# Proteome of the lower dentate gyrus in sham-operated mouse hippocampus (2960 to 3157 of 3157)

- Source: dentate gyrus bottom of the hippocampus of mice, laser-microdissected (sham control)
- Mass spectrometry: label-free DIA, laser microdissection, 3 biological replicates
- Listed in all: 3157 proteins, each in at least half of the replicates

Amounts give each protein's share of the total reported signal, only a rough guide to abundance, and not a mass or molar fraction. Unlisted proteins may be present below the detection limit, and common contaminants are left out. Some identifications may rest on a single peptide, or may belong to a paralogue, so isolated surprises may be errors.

| rank | gene | name | amount (ppm) |
| --- | --- | --- | --- |
| 2960 | Larp1 | La-related protein 1 | 6.3 |
| 2961 | Cdkn2aip | CDKN2A-interacting protein | 6.3 |
| 2962 | Fam171b | Protein FAM171B | 6.2 |
| 2963 | Arhgef17 | Rho guanine nucleotide exchange factor 17 | 6.2 |
| 2964 | Agpat4 | 1-acyl-sn-glycerol-3-phosphate acyltransferase delta | 6.1 |
| 2965 | Vma12 | Vacuolar ATPase assembly protein VMA12 | 6.1 |
| 2966 | Flii | Protein flightless-1 homolog | 6.1 |
| 2967 | Tars3 | Threonine--tRNA ligase 2, cytoplasmic | 6 |
| 2968 | Mcat | Malonyl-CoA-acyl carrier protein transacylase, mitochondrial | 6 |
| 2969 | Ca14 | Carbonic anhydrase 14 | 6 |
| 2970 | Ppox | Protoporphyrinogen oxidase | 6 |
| 2971 | Slc4a7 | Sodium bicarbonate cotransporter 3 | 6 |
| 2972 | Mb21d2 | Nucleotidyltransferase MB21D2 | 6 |
| 2973 | Adcyap1r1 | Pituitary adenylate cyclase-activating polypeptide type I receptor | 6 |
| 2974 | Abcd3 | ATP-binding cassette sub-family D member 3 | 6 |
| 2975 | Adcy5 | Adenylate cyclase type 5 | 5.9 |
| 2976 | Ccdc6 | Coiled-coil domain-containing protein 6 | 5.9 |
| 2977 | Ddx19a | ATP-dependent RNA helicase DDX19A | 5.9 |
| 2978 | Ecsit | Evolutionarily conserved signaling intermediate in Toll pathway, mitochondrial | 5.9 |
| 2979 | Gskip | GSK3B-interacting protein | 5.8 |
| 2980 | Metap1 | Methionine aminopeptidase 1 | 5.8 |
| 2981 | Cstf2 | Cleavage stimulation factor subunit 2 | 5.8 |
| 2982 | Ankfy1 | Rabankyrin-5 | 5.7 |
| 2983 | Trappc12 | Trafficking protein particle complex subunit 12 | 5.7 |
| 2984 | Stmn3 | Stathmin-3 | 5.7 |
| 2985 | Orai2 | Protein orai-2 | 5.7 |
| 2986 | Fmr1 | Fragile X messenger ribonucleoprotein 1 | 5.6 |
| 2987 | Tm9sf3 | Transmembrane 9 superfamily member 3 | 5.6 |
| 2988 | Naa30 | N-alpha-acetyltransferase 30 | 5.6 |
| 2989 | Hpx | Hemopexin | 5.6 |
| 2990 | Clcn6 | H(+)/Cl(-) exchange transporter 6 | 5.6 |
| 2991 | Sacs | Sacsin | 5.5 |
| 2992 | Uap1 | UDP-N-acetylhexosamine pyrophosphorylase | 5.5 |
| 2993 | Exosc6 | Exosome complex component MTR3 | 5.5 |
| 2994 | Tmx1 | Thioredoxin-related transmembrane protein 1 | 5.5 |
| 2995 | Nrdc | Nardilysin | 5.5 |
| 2996 | Atp6ap2 | Renin receptor | 5.4 |
| 2997 | Pals1 | Protein PALS1 | 5.4 |
| 2998 | Arhgap26 | Rho GTPase-activating protein 26 | 5.4 |
| 2999 | Cbarp | Voltage-dependent calcium channel beta subunit-associated regulatory protein | 5.3 |
| 3000 | Fkbp15 | FK506-binding protein 15 | 5.3 |
| 3001 | Poldip2 | Polymerase delta-interacting protein 2 | 5.2 |
| 3002 | Reps2 | RalBP1-associated Eps domain-containing protein 2 | 5.2 |
| 3003 | Pptc7 | Protein phosphatase PTC7 homolog | 5.2 |
| 3004 | Cacnb3 | Voltage-dependent L-type calcium channel subunit beta-3 | 5.2 |
| 3005 | Slitrk1 | SLIT and NTRK-like protein 1 | 5.2 |
| 3006 | Naga | Alpha-N-acetylgalactosaminidase | 5.2 |
| 3007 | Rwdd4 | RWD domain-containing protein 4 | 5.2 |
| 3008 | Erich5 | Glutamate-rich protein 5 | 5.1 |
| 3009 | Daam1 | Disheveled-associated activator of morphogenesis 1 | 5.1 |
| 3010 | Luc7l3 | Luc7-like protein 3 | 5.1 |
| 3011 | Tusc3 | Dolichyl-diphosphooligosaccharide--protein glycosyltransferase subunit TUSC3 | 5.1 |
| 3012 | Ppp1r1b | Protein phosphatase 1 regulatory subunit 1B | 5.1 |
| 3013 | Mark4 | MAP/microtubule affinity-regulating kinase 4 | 5 |
| 3014 | Hecw2 | E3 ubiquitin-protein ligase HECW2 | 5 |
| 3015 | Uvrag | UV radiation resistance-associated protein | 5 |
| 3016 | Aspscr1 | Tether containing UBX domain for GLUT4 | 5 |
| 3017 | Smpd2 | Sphingomyelin phosphodiesterase 2 | 4.9 |
| 3018 | Tcf4 | Transcription factor 4 | 4.9 |
| 3019 | Snx30 | Sorting nexin-30 | 4.9 |
| 3020 | Usp19 | Ubiquitin carboxyl-terminal hydrolase 19 | 4.9 |
| 3021 | Cc2d1a | Coiled-coil and C2 domain-containing protein 1A | 4.8 |
| 3022 | Nme7 | Nucleoside diphosphate kinase homolog 7 | 4.8 |
| 3023 | Mms19 | MMS19 nucleotide excision repair protein homolog | 4.8 |
| 3024 | Mrpl49 | Large ribosomal subunit protein mL49 | 4.8 |
| 3025 | Meak7 | MTOR-associated protein MEAK7 | 4.8 |
| 3026 | Lnpep | Leucyl-cystinyl aminopeptidase | 4.8 |
| 3027 | Suclg2 | Succinate--CoA ligase [GDP-forming] subunit beta, mitochondrial | 4.8 |
| 3028 | Coil | Coilin | 4.7 |
| 3029 | Get4 | Golgi to ER traffic protein 4 homolog | 4.7 |
| 3030 | Smarca4 | SWI/SNF-related matrix-associated actin-dependent regulator of chromatin subfamily A member 4 | 4.6 |
| 3031 | Eif2s2 | Eukaryotic translation initiation factor 2 subunit 2 | 4.6 |
| 3032 | Tbck | TBC domain-containing protein kinase-like protein | 4.6 |
| 3033 | Mapk1ip1l | MAPK-interacting and spindle-stabilizing protein-like | 4.6 |
| 3034 | Spire1 | Protein spire homolog 1 | 4.6 |
| 3035 | Plcl2 | Inactive phospholipase C-like protein 2 | 4.6 |
| 3036 | Prpsap1 | Phosphoribosyl pyrophosphate synthase-associated protein 1 | 4.6 |
| 3037 | Itgb1 | Integrin beta-1 | 4.5 |
| 3038 | Mrps9 | Small ribosomal subunit protein uS9m | 4.5 |
| 3039 | Kifc2 | Kinesin-like protein KIFC2 | 4.5 |
| 3040 | Lysmd1 | LysM and putative peptidoglycan-binding domain-containing protein 1 | 4.5 |
| 3041 | Mrps2 | Small ribosomal subunit protein uS2m | 4.5 |
| 3042 | Ank1 | Ankyrin-1 | 4.5 |
| 3043 | Znf428 | Zinc finger protein 428 | 4.5 |
| 3044 | Arhgap23 | Rho GTPase-activating protein 23 | 4.4 |
| 3045 | Arhgap21 | Rho GTPase-activating protein 21 | 4.4 |
| 3046 | Tubgcp2 | Gamma-tubulin complex component 2 | 4.4 |
| 3047 | Apbb1 | Amyloid beta precursor protein binding family B member 1 | 4.4 |
| 3048 | Abraxas2 | BRISC complex subunit Abraxas 2 | 4.4 |
| 3049 | Urod | Uroporphyrinogen decarboxylase | 4.4 |
| 3050 | Itgb2 | Integrin beta-2 | 4.3 |
| 3051 | Becn1 | Beclin-1 | 4.2 |
| 3052 | Bzw2 | eIF5-mimic protein 1 | 4.2 |
| 3053 | Xkr4 | XK-related protein 4 | 4.2 |
| 3054 | Lrfn3 | Leucine-rich repeat and fibronectin type-III domain-containing protein 3 | 4.1 |
| 3055 | Cdkn1b | Cyclin-dependent kinase inhibitor 1B | 4.1 |
| 3056 | Hsd17b11 | Estradiol 17-beta-dehydrogenase 11 | 4.1 |
| 3057 | Opa3 | Optic atrophy 3 protein homolog | 4.1 |
| 3058 | Tmem43 | Transmembrane protein 43 | 4.1 |
| 3059 | Stk38l | Serine/threonine-protein kinase 38-like | 4 |
| 3060 | Wdr20 | WD repeat-containing protein 20 | 4 |
| 3061 | Ppp2r5a | Serine/threonine-protein phosphatase 2A 56 kDa regulatory subunit alpha isoform | 3.9 |
| 3062 | Usp8 | Ubiquitin carboxyl-terminal hydrolase 8 | 3.9 |
| 3063 | Ndrg1 | Protein NDRG1 | 3.9 |
| 3064 | Tbc1d9b | TBC1 domain family member 9B | 3.9 |
| 3065 | Rab11fip5 | Rab11 family-interacting protein 5 | 3.9 |
| 3066 | Efr3a | Protein EFR3 homolog A | 3.9 |
| 3067 | Frmpd4 | FERM and PDZ domain-containing protein 4 | 3.8 |
| 3068 | Acsf3 | Malonate--CoA ligase ACSF3, mitochondrial | 3.8 |
| 3069 | Cwc15 | Spliceosome-associated protein CWC15 homolog | 3.8 |
| 3070 | Cntn3 | Contactin-3 | 3.7 |
| 3071 | Kif3a | Kinesin-like protein KIF3A | 3.6 |
| 3072 | Ddhd2 | Triacylglycerol hydrolase DDHD2 | 3.6 |
| 3073 | Nell2 | Protein kinase C-binding protein NELL2 | 3.6 |
| 3074 | Zzef1 | Zinc finger ZZ-type and EF-hand domain-containing protein 1 | 3.6 |
| 3075 | Ss18l1 | Calcium-responsive transactivator | 3.6 |
| 3076 | Bcam | Basal cell adhesion molecule | 3.6 |
| 3077 | Lama2 | Laminin subunit alpha-2 | 3.5 |
| 3078 | Nhlrc2 | NHL repeat-containing protein 2 | 3.5 |
| 3079 | Tmem70 | Transmembrane protein 70, mitochondrial | 3.5 |
| 3080 | Tex2 | Testis-expressed protein 2 | 3.5 |
| 3081 | Uchl3 | Ubiquitin carboxyl-terminal hydrolase isozyme L3 | 3.4 |
| 3082 | Bckdk | Branched-chain alpha-ketoacid dehydrogenase kinase | 3.4 |
| 3083 | Dpp7 | Dipeptidyl peptidase 2 | 3.3 |
| 3084 | Scyl2 | SCY1-like protein 2 | 3.3 |
| 3085 | Sqor | Sulfide:quinone oxidoreductase, mitochondrial | 3.3 |
| 3086 | Tsc22d1 | TSC22 domain family protein 1 | 3.2 |
| 3087 | Cryab | Alpha-crystallin B chain | 3.2 |
| 3088 | Gng13 | Guanine nucleotide-binding protein G(I)/G(S)/G(O) subunit gamma-13 | 3.2 |
| 3089 | Ufd1 | Ubiquitin recognition factor in ER-associated degradation protein 1 | 3.2 |
| 3090 | Rras2 | Ras-related protein R-Ras2 | 3.1 |
| 3091 | Ndufa11 | NADH dehydrogenase [ubiquinone] 1 alpha subcomplex subunit 11 | 3.1 |
| 3092 | Ssu72 | RNA polymerase II subunit A C-terminal domain phosphatase SSU72 | 3 |
| 3093 | Dnajb5 | DnaJ homolog subfamily B member 5 | 3 |
| 3094 | Hivep2 | Transcription factor HIVEP2 | 2.9 |
| 3095 | Acp6 | Lysophosphatidic acid phosphatase type 6 | 2.9 |
| 3096 | Slc14a1 | Urea transporter 1 | 2.8 |
| 3097 | Mtco1 | Cytochrome c oxidase subunit 1 | 2.7 |
| 3098 | Anpep | Aminopeptidase N | 2.7 |
| 3099 | Rbm15 | RNA-binding protein 15 | 2.7 |
| 3100 | Tenm2 | Teneurin-2 | 2.6 |
| 3101 | Chl1 | Neural cell adhesion molecule L1-like protein | 2.6 |
| 3102 | Nup188 | Nucleoporin NUP188 | 2.6 |
| 3103 | Sgsm1 | Small G protein signaling modulator 1 | 2.6 |
| 3104 | Ppip5k1 | Inositol hexakisphosphate and diphosphoinositol-pentakisphosphate kinase 1 | 2.6 |
| 3105 | Capn7 | Calpain-7 | 2.5 |
| 3106 | Klhl26 | Kelch-like protein 26 | 2.5 |
| 3107 | Ufsp2 | Ufm1-specific protease 2 | 2.5 |
| 3108 | Igbp1 | Immunoglobulin-binding protein 1 | 2.5 |
| 3109 | Tiam1 | Rho guanine nucleotide exchange factor TIAM1 | 2.4 |
| 3110 | Thnsl1 | Threonine synthase-like 1 | 2.4 |
| 3111 | Ptbp1 | Polypyrimidine tract-binding protein 1 | 2.4 |
| 3112 | Rap1b | Ras-related protein Rap-1b | 2.3 |
| 3113 | Unc5c | Netrin receptor UNC5C | 2.3 |
| 3114 | Ube2f | NEDD8-conjugating enzyme UBE2F | 2.3 |
| 3115 | Btf3 | Transcription factor BTF3 | 2.3 |
| 3116 | Asl | Argininosuccinate lyase | 2.1 |
| 3117 | Mrpl44 | Large ribosomal subunit protein mL44 | 2.1 |
| 3118 | Fuom | Fucose mutarotase | 2.1 |
| 3119 | Rnf126 | E3 ubiquitin-protein ligase RNF126 | 2 |
| 3120 | Slc30a1 | Proton-coupled zinc antiporter SLC30A1 | 2 |
| 3121 | Ranbp9 | Ran-binding protein 9 | 1.9 |
| 3122 | Mindy2 | Ubiquitin carboxyl-terminal hydrolase MINDY-2 | 1.9 |
| 3123 | Eif2a | Eukaryotic translation initiation factor 2A | 1.9 |
| 3124 | Gc | Vitamin D-binding protein | 1.9 |
| 3125 | Endod1 | Endonuclease domain-containing 1 protein | 1.8 |
| 3126 | Pomgnt2 | Protein O-linked-mannose beta-1,4-N-acetylglucosaminyltransferase 2 | 1.8 |
| 3127 | Atrx | Transcriptional regulator ATRX | 1.8 |
| 3128 | Chmp7 | Charged multivesicular body protein 7 | 1.7 |
| 3129 | Lama5 | Laminin subunit alpha-5 | 1.7 |
| 3130 | Coq5 | 2-methoxy-6-polyprenyl-1,4-benzoquinol methylase, mitochondrial | 1.6 |
| 3131 | Rab8b | Ras-related protein Rab-8B | 1.6 |
| 3132 | Ubash3b | Ubiquitin-associated and SH3 domain-containing protein B | 1.4 |
| 3133 | Fsd1l | FSD1-like protein | 1.4 |
| 3134 | Sphk2 | Sphingosine kinase 2 | 1.4 |
| 3135 | Plekhg5 | Pleckstrin homology domain-containing family G member 5 | 1.4 |
| 3136 | Seh1l | Nucleoporin SEH1 | 1.3 |
| 3137 | Gabra4 | Gamma-aminobutyric acid receptor subunit alpha-4 | 1.2 |
| 3138 | Cav1 | Caveolin-1 | 1.2 |
| 3139 | Dmap1 | DNA methyltransferase 1-associated protein 1 | 1.1 |
| 3140 | Vps13a | Intermembrane lipid transfer protein VPS13A | 1.1 |
| 3141 | Nme3 | Nucleoside diphosphate kinase 3 | 1 |
| 3142 | Ttc19 | Tetratricopeptide repeat protein 19, mitochondrial | 1 |
| 3143 | Dst | Dystonin | 1 |
| 3144 | Pycr2 | Pyrroline-5-carboxylate reductase 2 | 1 |
| 3145 | M6pr | Cation-dependent mannose-6-phosphate receptor | 0.94 |
| 3146 | Strn3 | Striatin-3 | 0.67 |
| 3147 | Cspg4 | Chondroitin sulfate proteoglycan 4 | 0.62 |
| 3148 | Ppp2r5c | Serine/threonine-protein phosphatase 2A 56 kDa regulatory subunit gamma isoform | 0.5 |
| 3149 | Tmem143 | Transmembrane protein 143 | 0.47 |
| 3150 | Castor2/Castor1 | Cytosolic arginine sensor for mTORC1 subunit 2 | 0.41 |
| 3151 | Cutc | Copper homeostasis protein cutC homolog | 0.39 |
| 3152 | Pld2 | Phospholipase D2 | 0.37 |
| 3153 | Ddx3y | ATP-dependent RNA helicase DDX3Y | 0.2 |
| 3154 | Rfx3 | Transcription factor RFX3 | 0.013 |
| 3155 | Dcakd | Dephospho-CoA kinase domain-containing protein | 0.012 |
| 3156 | Phka1 | Phosphorylase b kinase regulatory subunit alpha, skeletal muscle isoform | 0.011 |
| 3157 | Ncbp1 | Nuclear cap-binding protein subunit 1 | 0.0049 |